## 3-Hydroxyindolin-2-one

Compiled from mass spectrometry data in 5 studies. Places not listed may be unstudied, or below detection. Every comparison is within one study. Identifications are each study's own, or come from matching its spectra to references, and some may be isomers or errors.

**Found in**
- urine (Homo sapiens)	2 studies
- blood plasma (Homo sapiens)	1 study
- cerebrospinal fluid (Homo sapiens)	1 study
- bronchoalveolar lavage fluid (Mus musculus)	1 study